Schizosaccharomyces pombe rpl1701 – Large ribosomal subunit protein uL22A [O14339]

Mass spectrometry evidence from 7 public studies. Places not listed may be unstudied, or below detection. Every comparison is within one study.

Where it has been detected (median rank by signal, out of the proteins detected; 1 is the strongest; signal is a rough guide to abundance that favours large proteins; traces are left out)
  cultured cells  rank 510 of 1800 (4 studies, 140 to 630)

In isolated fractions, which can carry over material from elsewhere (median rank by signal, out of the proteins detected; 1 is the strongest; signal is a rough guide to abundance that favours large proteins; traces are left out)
  cultured cells, culture medium  rank 680 of 2800 (1 study)

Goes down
  phosphate-free medium for 4 h vs before starvation — Schizosaccharomyces pombe whole-cell lysates — 1.5x
  phosphate-free medium for 8 h vs before starvation — Schizosaccharomyces pombe whole-cell lysates — 2.8x
  phosphate-free medium for 12 h vs before starvation — Schizosaccharomyces pombe whole-cell lysates — 4x
  phosphate-free medium for 24 h vs before starvation — Schizosaccharomyces pombe whole-cell lysates — 5.9x
  phosphate starvation for 12 h vs phosphate-replete medium — culture medium of Schizosaccharomyces pombe cells grown in defined synthetic medium for 12 h — 1.6x (n=3)

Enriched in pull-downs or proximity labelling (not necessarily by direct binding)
  Hap2-GFP pull-down vs untagged control — anti-GFP pull-downs from fission yeast cells — quantified only in Hap2-GFP bait (n=3)
  Ino80-3HA pull-down vs untagged control — anti-HA pull-downs from fission yeast cells — quantified only in Ino80-HA bait (n=3)